Lipids in human maternal blood plasma in the first trimester of pregnancy (negative-ion lipidomics)

Blood plasma was collected from pregnant women in Michigan during the first trimester as part of a mother–infant cohort. The cohort was set up to study prenatal exposures and how metabolism changes over pregnancy. Lipids were extracted and measured by untargeted reversed-phase LC-MS in negative-ion mode, which favours acidic lipids such as free fatty acids, ethanolamine phospholipids and phosphoinositides.

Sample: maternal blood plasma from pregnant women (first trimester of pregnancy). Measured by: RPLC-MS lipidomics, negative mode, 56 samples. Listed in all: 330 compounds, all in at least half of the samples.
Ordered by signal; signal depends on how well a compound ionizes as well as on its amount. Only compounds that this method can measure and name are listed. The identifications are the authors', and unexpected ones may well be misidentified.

FA 18:0
FA 16:0
FA 18:1
FA 18:2
PC 34:2
LPC 16:0
Cer 42:1;O2
PC 36:4
PC 36:3
SM 34:1
PE 38:4
PE P-38:5
PE 38:6
LPC 18:0
PC 38:4
PE 36:2
PE P-36:4
FA 20:0
PC 34:1
PE P-38:4
Cer 41:1;O2
PE P-38:6
Cer 42:2;O2
SM 40:1
PC 36:2
PC 38:6
PE 36:4
PE 38:5
LPC 18:2
SM 41:1
Arachidonic acid
PE 36:3
FAHFA 38:2
PE 40:6
Cer 40:1;O2
PC 38:3
SM 34:2
PE 34:2
LPC 18:1
SM 32:1
PI 38:4
PE P-40:6
SM 42:3
PC 38:5
SM 39:1
PE P-36:3
SM 40:2
PE P-36:2
SM 41:2
FAHFA 36:1
Cer 43:1;O2
PI 38:3
PC 36:1
PC 34:3
PE P-34:2
FAHFA 34:2
FA 22:0
PE P-40:5
PE P-38:3
SM 33:1
PC 36:5
PE 38:3
SM 42:1
FAHFA 36:3
PE 36:1
FA 20:1
SM 42:2
PC 34:0
Cer 41:2;O2
PE P-40:4
PC 40:6
SM 35:1
PE 40:5
LPC 20:4
FA 20:2
PE 40:7
SM 36:1
FA 24:0
PI 36:2
Cer 40:0;O2
Cer 34:1;O2
FAHFA 40:3
PC 32:0
SM 36:2
PC 32:2
FA 24:1
PC 32:1
Cer 39:1;O2
PE 36:5
SM 40:0
SM 34:0
PC 40:5
PE P-34:1
PE 34:3
PC 40:8
Cer 40:2;O2
SM 38:1
Cer 38:1;O2
PE P-36:1
FAHFA 38:4
FAHFA 38:3
GlcCer 40:1;O2
LPE 18:0
SM 43:2
PC P-38:4
PE P-37:4
PC P-36:4
LPE 18:1
LPE 18:2
SM 41:0
LPE 20:4
PC P-34:0
PC P-34:2
LPC 20:3
PC 38:7
PC 30:0
LPE 16:0
GlcCer 34:1;O2
PC 40:4
FA 22:1
Cer 36:1;O2
PC 38:2
PC 34:4
LPE 22:6
PC 35:4
PE P-40:3
FAHFA 40:4
SM 38:2
PE P-36:5
FAHFA 38:6
PE P-38:2
PC 33:2
PC 37:4
PC P-42:4
Cer 42:0;O3
PE P-39:6
Cer 34:0;O2
PC P-34:1
PE P-42:6
SM 32:2
LPC 22:6
PC 35:2
PC P-38:5
PC 40:7
PG 36:2
PE 37:4
FAHFA 35:0
PC 33:1
PE 40:8
PE 40:4
PE 38:2
PC P-36:2
SM 32:0
PE P-42:4
SM 42:4
PI 40:5
PI 36:4
FA 24:2
PI 36:3
PI 38:5
PC 36:6
PS 36:1
PE 35:2
PG 36:0
SM 41:3;O2
PE 39:6
Cer 40:0;O3
Cer 37:1;O2
LPC 16:1
PI 40:6
PE 37:6
PI 34:2
FAHFA 40:5
PC P-32:0
Cer 42:1;O3
PI 34:1
PE 37:5
SM 36:3
PE 36:0
PC 37:3
FAHFA 30:2
PE 38:7
SM 30:1
PC 35:3
PI 36:1
SM 36:0
PE P-37:2
SM 40:3
PC 37:6
PE 32:1
PC P-32:1
PE P-39:4
FA 22:3
Cer 41:3;O2
PG 34:1
PC 30:1
PE P-35:2
FAHFA 39:3
PC 42:10
FAHFA 34:1
SM 43:1
LPE 22:5
PC 39:6
PE P-40:2
PC 37:2
SM 33:0
LPC 15:0
PE P-37:5
FA 22:2
PE P-38:1
PC P-40:6
SM 37:1
Cer 32:1;O2
PS 34:0
PC 35:1
SM 35:2
Cer 39:2;O2
LPC 22:5
FAHFA 36:2
SM 31:1
Cer 36:0;O2
PE 35:1
PG 33:0
SM 44:3
LPC 14:0
LPE 20:3
PC 39:4
PE 38:1
PC P-38:6
SM 39:2
PE 37:3
Cer 33:1;O2
PC 31:0
FAHFA 36:0
LPC 20:2
LPC 17:1
Cer 38:2;O2
PC 33:0
PE 35:4
LPC 20:1
PE P-37:6
PC P-37:4
Cer 34:2;O2
PE P-32:0
PE P-34:3
PE P-34:4
PE P-36:6
PE 37:2
FAHFA 40:6
SM 33:2
PE P-35:1
LPC 20:5
LPC 18:3
Cer 36:2;O2
FAHFA 33:0
PE P-35:4
PE 32:0
PI 38:6
PC 31:1
FAHFA 40:7
FAHFA 34:5
PA 34:2
PG 36:3
PE 35:3
PC P-35:2
PE P-40:1
FAHFA 32:1
LPC 20:0
FAHFA 35:4
PG 34:2
PE P-32:1
Cer 41:0;O3
PE 33:2
SM 34:3;O2
PC 32:3
Cer 42:0;O2
PE 34:1
FAHFA 36:4
PE 33:1
FAHFA 44:11
LPE 22:4
FA 24:3
LPC 22:4
PE 35:0
PC P-36:5
PS 38:4
PE 36:6
FAHFA 42:3
PC 34:5
SM 44:2
Cer 38:0;O3
Cer 57:2;O2
SM 36:4;O2
FAHFA 31:0
PA 36:4
PE 32:2
PE 30:0
PE 33:0
PE 34:4
PE P-32:2
PG 32:0
PA 34:1
LPE 24:0
LPC 22:0
PC 35:5
Cer 42:3;O2
SM 44:1
PC 30:2
FAHFA 35:2
PC 42:4
FAHFA 42:7
FAHFA 34:4
LPC 24:0
PA 38:6
FAHFA 42:4
PC 26:0
PC 42:1
PE 40:2
PE 42:10
Cer 34:0;O3
SM 28:1
SM 30:2;O2
LPE 18:3
Cer 49:1;O2
FAHFA 32:0
PC 33:3
PG 32:1
FAHFA 32:3
Cer 51:3;O2
PA 36:5

Free palmitic, stearic, oleic and linoleic acids carry most of the signal, followed by phosphatidylcholines, lysophosphatidylcholines, ethanolamine phospholipids including plasmalogens, sphingomyelins and ceramides. Ion intensity depends strongly on how well each class ionizes in negative mode, so ranks across classes are not relative amounts. Free stearic and palmitic acid are also common background signals from plasticware.